## Proteins in monospecies biofilms of Aggregatibacter aphrophilus strain HK83 (rows 1–263 of 1578)

Aggregatibacter aphrophilus is a Gram-negative bacterium of the human mouth that is usually harmless. Strain HK83, originally isolated from saliva, was grown alone as a biofilm and its whole protein content was measured. The strain carries a type VI secretion system (T6SS), a contractile nanomachine that injects toxic proteins into neighbouring cells; Hcp forms its inner tube.

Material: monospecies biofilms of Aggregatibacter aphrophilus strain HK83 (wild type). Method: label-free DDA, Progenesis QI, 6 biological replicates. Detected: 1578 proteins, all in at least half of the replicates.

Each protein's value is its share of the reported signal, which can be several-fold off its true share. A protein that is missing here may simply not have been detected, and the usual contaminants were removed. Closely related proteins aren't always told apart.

1. ompA, Outer membrane protein A — 16%
2. tufA_2, Elongation factor Tu — 11%
3. DOL88_02485, Porin — 4%
4. DOL88_09665, HU family DNA-binding protein — 2.5%
5. hcpA, Secreted protein hcp — 2.4%
6. hel, 5'-nucleotidase, lipoprotein e(P4) family — 2.1%
7. pal, Peptidoglycan-associated protein — 1.6%
8. DOL88_04940, D-galactose-binding periplasmic protein — 1.3%
9. DOL88_09225, Glutathione peroxidase — 1.3%
10. eno, Enolase — 1.2%
11. rplL, 50S ribosomal protein L7/L12 — 1.1%
12. DOL88_04775, Iron ABC transporter substrate-binding protein — 1.1%
13. DOL88_09460, TonB-dependent receptor — 1.1%
14. gap, Glyceraldehyde-3-phosphate dehydrogenase — 0.95%
15. DOL88_06755, Outer membrane protein assembly factor BamE — 0.93%
16. DOL88_04535, Phospho-sugar mutase — 0.9%
17. DOL88_05325, Class B acid phosphatase — 0.79%
18. grcA, Autonomous glycyl radical cofactor — 0.78%
19. DOL88_06485, Ferritin — 0.75%
20. DOL88_06490, Ferritin — 0.73%
21. uspA, Universal stress protein — 0.71%
22. rplJ, 50S ribosomal protein L10 — 0.67%
23. aceE, Pyruvate dehydrogenase E1 component — 0.64%
24. pckA, Phosphoenolpyruvate carboxykinase (ATP) — 0.6%
25. DOL88_02590, NAD-dependent malic enzyme — 0.59%
26. DOL88_05005, Putrescine-binding periplasmic protein — 0.58%
27. pflB, Formate C-acetyltransferase — 0.58%
28. DOL88_00665, Lipoprotein HlpB — 0.57%
29. DOL88_10375, Superoxide dismutase — 0.51%
30. DOL88_11075, Superoxide dismutase — 0.5%
31. DPV99_11135, Preprotein translocase — 0.5%
32. DOL88_04950, Galactose-1-phosphate uridylyltransferase — 0.48%
33. NCTC5908_01953, Competence protein ComEA helix-hairpin-helix repeat region — 0.46%
34. DOL88_04225, Adhesin — 0.4%
35. ackA, Acetate kinase — 0.38%
36. acpP, Acyl carrier protein — 0.35%
37. rplB, 50S ribosomal protein L2 — 0.35%
38. tssB, Type VI secretion system contractile sheath small subunit — 0.35%
39. dnaK, Chaperone protein DnaK — 0.34%
40. DOL88_03950, Iron transporter — 0.33%
41. DOL88_07725, Bifunctional protein PutA — 0.33%
42. DPV99_02640, DUF1508 domain-containing protein — 0.33%
43. lpdA, Dihydrolipoyl dehydrogenase — 0.31%
44. fusA, Elongation factor G — 0.31%
45. DOL88_01355, 30S ribosomal protein S1 — 0.31%
46. rpsJ, 30S ribosomal protein S10 — 0.3%
47. DPV99_05195, NADP-dependent malic enzyme — 0.3%
48. glgC, Glucose-1-phosphate adenylyltransferase — 0.3%
49. DOL88_07405, OmpH family outer membrane protein — 0.28%
50. aceF, Acetyltransferase component of pyruvate dehydrogenase complex — 0.28%
51. mdh, Malate dehydrogenase — 0.27%
52. DOL88_05395, Phosphate acetyltransferase — 0.27%
53. tpiA, Triosephosphate isomerase — 0.27%
54. gpmA, 2,3-bisphosphoglycerate-dependent phosphoglycerate mutase — 0.26%
55. NCTC5908_00818, Uncharacterized protein conserved in bacteria with a cystatin-like fold — 0.26%
56. atpA, ATP synthase subunit alpha — 0.25%
57. rpsB, 30S ribosomal protein S2 — 0.25%
58. tssC, Type VI secretion system contractile sheath large subunit — 0.25%
59. rpsE, 30S ribosomal protein S5 — 0.25%
60. rplM, 50S ribosomal protein L13 — 0.24%
61. DOL88_05150, UPF0319 protein DOL88_05150 — 0.24%
62. atpD, ATP synthase subunit beta — 0.22%
63. DOL88_07745, Fumarate reductase flavoprotein subunit — 0.22%
64. rplF, 50S ribosomal protein L6 — 0.22%
65. raiA, Ribosome-associated translation inhibitor RaiA — 0.22%
66. DOL88_04470, 2-aminoethylphosphonate ABC transporter substrate-binding protein — 0.21%
67. rpsG, 30S ribosomal protein S7 — 0.21%
68. DOL88_00135, Late embryogenesis abundant protein — 0.21%
69. DOL88_03760, Dihydrolipoyllysine-residue succinyltransferase component of 2-oxoglutarate dehydrogenase complex — 0.2%
70. rplX, 50S ribosomal protein L24 — 0.2%
71. rplA, 50S ribosomal protein L1 — 0.19%
72. DOL88_05110, DUF1043 family protein — 0.19%
73. rpsC, 30S ribosomal protein S3 — 0.19%
74. fumC, Fumarate hydratase class II — 0.19%
75. DOL88_02040, Glycerophosphodiester phosphodiesterase — 0.18%
76. groL, 60 kDa chaperonin — 0.18%
77. DOL88_02955, Fructose-bisphosphate aldolase — 0.18%
78. rpsL, 30S ribosomal protein S12 — 0.18%
79. DOL88_03635, DNA-binding protein — 0.17%
80. DOL88_01615, Peptidyl-prolyl cis-trans isomerase — 0.17%
81. DOL88_02520, Alpha/beta hydrolase — 0.17%
82. rplE, 50S ribosomal protein L5 — 0.17%
83. tig, Trigger factor — 0.17%
84. ftsZ, Cell division protein FtsZ — 0.17%
85. rpoA, DNA-directed RNA polymerase subunit alpha — 0.17%
86. rpoC, DNA-directed RNA polymerase subunit beta' — 0.17%
87. rpsF, 30S ribosomal protein S6 — 0.16%
88. DOL88_11370, Excinuclease ABC subunit A — 0.16%
89. deoD, Purine nucleoside phosphorylase DeoD-type — 0.16%
90. DOL88_05650, DNA starvation/stationary phase protection protein — 0.16%
91. DOL88_05905, Flp operon protein C — 0.16%
92. DOL88_11495, Oligopeptide ABC transporter substrate-binding protein OppA — 0.16%
93. atpF, ATP synthase subunit b — 0.16%
94. cysK, Cysteine synthase — 0.15%
95. rplQ, 50S ribosomal protein L17 — 0.15%
96. ribH, 6,7-dimethyl-8-ribityllumazine synthase — 0.15%
97. DOL88_07570, ABC transporter substrate-binding protein — 0.15%
98. DOL88_00820, DUF4198 domain-containing protein — 0.15%
99. rplP, 50S ribosomal protein L16 — 0.15%
100. pyk, Pyruvate kinase — 0.14%
101. bamA, Outer membrane protein assembly factor BamA — 0.14%
102. rplS, 50S ribosomal protein L19 — 0.14%
103. citE, Citrate (pro-3S)-lyase subunit beta — 0.14%
104. rpsD, 30S ribosomal protein S4 — 0.14%
105. DOL88_02830, Excinuclease ABC subunit A — 0.14%
106. DOL88_07740, Fumarate reductase iron-sulfur subunit — 0.13%
107. accB, Biotin carboxyl carrier protein of acetyl-CoA carboxylase — 0.13%
108. rplV, 50S ribosomal protein L22 — 0.13%
109. ushA, Bifunctional UDP-sugar hydrolase/5'-nucleotidase — 0.13%
110. aspA, Aspartate ammonia-lyase — 0.12%
111. recA, Protein RecA — 0.12%
112. DOL88_04920, Beta-ketoacyl-ACP synthase I — 0.12%
113. crr, Glucose-specific phosphotransferase enzyme IIA component — 0.12%
114. DOL88_06705, Osmotically-inducible protein OsmY — 0.12%
115. DOL88_05660, TbpB_B_D domain-containing protein — 0.12%
116. DOL88_05940, NrfG protein — 0.12%
117. rpsP, 30S ribosomal protein S16 — 0.12%
118. yidC, Membrane protein insertase YidC — 0.12%
119. cstA, Carbon starvation protein A — 0.12%
120. rplC, 50S ribosomal protein L3 — 0.12%
121. oadA, Oxaloacetate decarboxylase subunit alpha — 0.12%
122. nqrA, Na(+)-translocating NADH-quinone reductase subunit A — 0.12%
123. DOL88_04980, UPF0265 protein DOL88_04980 — 0.12%
124. DOL88_11345, Cytochrome bd-I ubiquinol oxidase subunit CydA — 0.12%
125. frr, Ribosome-recycling factor — 0.11%
126. rplI, 50S ribosomal protein L9 — 0.11%
127. tpl, Tyrosine phenol-lyase — 0.11%
128. DOL88_07795, Uncharacterized protein — 0.11%
129. DOL88_06025, Outer membrane protein P1 — 0.11%
130. DOL88_09355, Amino acid ABC transporter substrate-binding protein — 0.11%
131. nrfA, Cytochrome c-552 — 0.11%
132. NCTC5908_00235, 2-aminoethylphosphonate ABC transporter substrate-binding protein — 0.11%
133. pgi, Glucose-6-phosphate isomerase — 0.11%
134. clpB, Chaperone protein ClpB — 0.11%
135. ptsH, HPr family phosphocarrier protein — 0.1%
136. galU, UTP--glucose-1-phosphate uridylyltransferase — 0.1%
137. clpV, Type VI secretion system ATPase TssH — 0.1%
138. ppa, Inorganic pyrophosphatase — 0.1%
139. rpoB, DNA-directed RNA polymerase subunit beta — 0.1%
140. DOL88_01045, Uncharacterized protein — 0.1%
141. dapA, 4-hydroxy-tetrahydrodipicolinate synthase — 0.1%
142. groS, 10 kDa chaperonin — 0.1%
143. DOL88_08520, RidA family protein — 0.1%
144. gmhA, Phosphoheptose isomerase — 0.1%
145. rpsH, 30S ribosomal protein S8 — 0.1%
146. DOL88_01585, PAS sensor domain-containing protein — 0.099%
147. tssJ, Type VI secretion system lipoprotein TssJ — 0.098%
148. DOL88_01545, Putrescine-binding periplasmic protein — 0.098%
149. rplR, 50S ribosomal protein L18 — 0.097%
150. DOL88_05300, 6-phosphogluconate dehydrogenase, decarboxylating — 0.096%
151. glf, UDP-galactopyranose mutase — 0.095%
152. rplK, 50S ribosomal protein L11 — 0.094%
153. fur, Ferric uptake regulation protein — 0.092%
154. rpsS, 30S ribosomal protein S19 — 0.091%
155. DOL88_00765, DUF541 domain-containing protein — 0.091%
156. NCTC5906_00556, Haemagglutinin — 0.09%
157. DOL88_05470, Potassium transporter Trk — 0.09%
158. pntA, NAD(P) transhydrogenase subunit alpha — 0.09%
159. hldD, ADP-L-glycero-D-manno-heptose-6-epimerase — 0.09%
160. DOL88_05920, Pilus assembly protein — 0.089%
161. DOL88_07530, Uncharacterized protein — 0.088%
162. DOL88_05955, Pilus assembly protein — 0.088%
163. sucC, Succinate--CoA ligase — 0.086%
164. DOL88_00805, Uncharacterized protein — 0.086%
165. pnp, Polyribonucleotide nucleotidyltransferase — 0.085%
166. glyA, Serine hydroxymethyltransferase — 0.084%
167. rpsM, 30S ribosomal protein S13 — 0.084%
168. glyS, Glycine--tRNA ligase beta subunit — 0.081%
169. rpsK, 30S ribosomal protein S11 — 0.081%
170. hfq, RNA-binding protein Hfq — 0.08%
171. DOL88_06655, 2-aminoethylphosphonate ABC transporter substrate-binding protein — 0.08%
172. DOL88_01190, TonB-dependent receptor — 0.08%
173. guaB, Inosine-5'-monophosphate dehydrogenase — 0.079%
174. pgaB, Poly-beta-1,6-N-acetyl-D-glucosamine N-deacetylase PgaB — 0.079%
175. rpmF, 50S ribosomal protein L32 — 0.078%
176. adk, Adenylate kinase — 0.078%
177. mmsA, Methylmalonate-semialdehyde dehydrogenase (CoA acylating) — 0.077%
178. cas7c, Type I-C CRISPR-associated protein Cas7/Csd2 — 0.076%
179. hflK, Protein HflK — 0.076%
180. DOL88_10565, Alpha-2-macroglobulin family protein — 0.076%
181. udp, Uridine phosphorylase — 0.075%
182. DOL88_09590, Uncharacterized protein — 0.075%
183. qmcA, Protein QmcA — 0.074%
184. DOL88_05495, NAD(P) transhydrogenase subunit beta — 0.074%
185. infB, Translation initiation factor IF-2 — 0.074%
186. uspE, Universal stress protein E homolog — 0.074%
187. trxA, Thioredoxin — 0.074%
188. gloA, Lactoylglutathione lyase — 0.073%
189. DOL88_05715, DUF533 domain-containing protein — 0.073%
190. DOL88_09290, Aminoacyl-histidine dipeptidase — 0.072%
191. ihfA, Integration host factor subunit alpha — 0.071%
192. DOL88_00490, HemX protein — 0.07%
193. pgaA, Poly-beta-1,6 N-acetyl-D-glucosamine export porin PgaA — 0.069%
194. rplU, 50S ribosomal protein L21 — 0.069%
195. ilvC, Ketol-acid reductoisomerase (NADP(+)) — 0.069%
196. thiB, Thiamine-binding periplasmic protein — 0.067%
197. rplD, 50S ribosomal protein L4 — 0.067%
198. tpx, Thiol peroxidase — 0.067%
199. dksA, RNA polymerase-binding transcription factor DksA — 0.067%
200. accA, Acetyl-coenzyme A carboxylase carboxyl transferase subunit alpha — 0.066%
201. fabI, Enoyl-[acyl-carrier-protein] reductase — 0.066%
202. tsf, Elongation factor Ts — 0.066%
203. tal, Transaldolase — 0.065%
204. metQ, Lipoprotein — 0.065%
205. glmS, Glutamine--fructose-6-phosphate aminotransferase [isomerizing] — 0.065%
206. manA, Mannose-6-phosphate isomerase — 0.065%
207. DOL88_00035, DUF945 family protein — 0.064%
208. nqrF, Na(+)-translocating NADH-quinone reductase subunit F — 0.064%
209. zapB, Cell division protein ZapB — 0.063%
210. DPV99_00615, DrsE domain-containing protein — 0.062%
211. DOL88_09095, DUF945 family protein — 0.062%
212. fklB, Peptidyl-prolyl cis-trans isomerase — 0.061%
213. DOL88_05915, RcpB protein — 0.061%
214. DPV99_09835, Anaerobic C4-dicarboxylate transporter — 0.061%
215. DOL88_09690, Uncharacterized protein — 0.061%
216. rplN, 50S ribosomal protein L14 — 0.06%
217. DOL88_11090, Transglutaminase family protein — 0.06%
218. DOL88_08325, Phosphoenolpyruvate-protein phosphotransferase — 0.059%
219. dapD, 2,3,4,5-tetrahydropyridine-2,6-dicarboxylate N-succinyltransferase — 0.058%
220. dacA, Serine-type D-Ala-D-Ala carboxypeptidase — 0.058%
221. DOL88_01745, Pyridoxal phosphate-dependent aminotransferase — 0.058%
222. DOL88_06395, HlyD family efflux transporter periplasmic adaptor subunit — 0.057%
223. sodA, Superoxide dismutase — 0.057%
224. DOL88_00505, TonB-dependent receptor — 0.056%
225. DOL88_00965, Periplasmic serine endoprotease DegP-like — 0.055%
226. grpE, Protein GrpE — 0.055%
227. DOL88_09425, Single-stranded DNA-binding protein — 0.055%
228. DOL88_04250, PHB domain-containing protein — 0.055%
229. DOL88_09045, 2-aminoethylphosphonate ABC transporter substrate-binding protein — 0.055%
230. rpe, Ribulose-phosphate 3-epimerase — 0.055%
231. DOL88_10045, Opacity-associated protein OapA — 0.055%
232. rpsT, 30S ribosomal protein S20 — 0.055%
233. DOL88_01865, UPF0234 protein DOL88_01865 — 0.055%
234. rpsQ, 30S ribosomal protein S17 — 0.055%
235. NCTC5908_01708, Copper chaperone CopZ — 0.055%
236. serC, Phosphoserine aminotransferase — 0.055%
237. atpG, ATP synthase gamma chain — 0.054%
238. rpsO, 30S ribosomal protein S15 — 0.054%
239. DOL88_10835, O-acetylhomoserine aminocarboxypropyltransferase/cysteine synthase — 0.054%
240. potA_1, Spermidine/putrescine import ATP-binding protein PotA — 0.054%
241. DOL88_01780, Peptidoglycan-binding protein LysM — 0.053%
242. DOL88_00775, DUF465 domain-containing protein — 0.052%
243. DPV99_09495, Two-component system response regulator NarL — 0.052%
244. glmM, Phosphoglucosamine mutase — 0.052%
245. menB, 1,4-dihydroxy-2-naphthoyl-CoA synthase — 0.051%
246. nusG, Transcription termination/antitermination protein NusG — 0.05%
247. rpsR, 30S ribosomal protein S18 — 0.05%
248. fabG, 3-oxoacyl-[acyl-carrier-protein] reductase — 0.05%
249. DOL88_01185, 2-hydroxyacid dehydrogenase — 0.05%
250. DOL88_04545, UPF0304 protein DOL88_04545 — 0.049%
251. hemL, Glutamate-1-semialdehyde 2,1-aminomutase — 0.049%
252. galM, Aldose 1-epimerase — 0.049%
253. DOL88_00495, Heme biosynthesis protein HemY — 0.049%
254. pyrH, Uridylate kinase — 0.049%
255. rpsI, 30S ribosomal protein S9 — 0.049%
256. DOL88_00685, Alpha-1,4 glucan phosphorylase — 0.049%
257. rne, Ribonuclease E — 0.049%
258. nqrC, Na(+)-translocating NADH-quinone reductase subunit C — 0.048%
259. emaA, Collagen-binding adhesin autotransporter EmaA — 0.048%
260. guaA, GMP synthase [glutamine-hydrolyzing] — 0.048%
261. mreB, Cell shape-determining protein MreB — 0.048%
262. fbpC, Fe(3+) ions import ATP-binding protein FbpC — 0.048%
263. DOL88_10425, Ancillary SecYEG translocon subunit — 0.047%

The outer membrane protein OmpA and elongation factor Tu lead the list, followed by a porin, the nucleoid protein HU and glycolytic enzymes, as expected for a Gram-negative bacterium. The T6SS tube protein Hcp and the sheath subunit TssB are both among the more abundant proteins, consistent with an actively expressed secretion system.